Title: Rattus norvegicus Sec14l3 (SEC14-like protein 3)

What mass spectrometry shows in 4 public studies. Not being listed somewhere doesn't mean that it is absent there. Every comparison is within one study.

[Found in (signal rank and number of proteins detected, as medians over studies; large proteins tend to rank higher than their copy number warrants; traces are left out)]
- bronchoalveolar lavage fluid — rank 7 of 470 (1 study)
- lung — rank 85 of 5100 (3 studies, 70 to 160)
- testis — rank 3600 of 5600 (1 study)

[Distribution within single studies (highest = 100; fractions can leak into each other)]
- lung 100, liver 14, brain 10
- lung 100, testis 2

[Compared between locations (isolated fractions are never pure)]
- kidney vs lung, in Rattus norvegicus: quantified only in lung (n=8, technical repeats)